TLE7, Transducin-like enhancer protein 7, Homo sapiens

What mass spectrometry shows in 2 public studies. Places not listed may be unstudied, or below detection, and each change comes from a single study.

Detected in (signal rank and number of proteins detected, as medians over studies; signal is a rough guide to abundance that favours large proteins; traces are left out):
- 2-cell embryo | #300 of 6100 (1 study)
- germinal vesicle oocytes | #310 of 6000 (1 study)
- oocytes | #330 of 1900 (1 study)
- blastocyst | #840 of 5800 (1 study)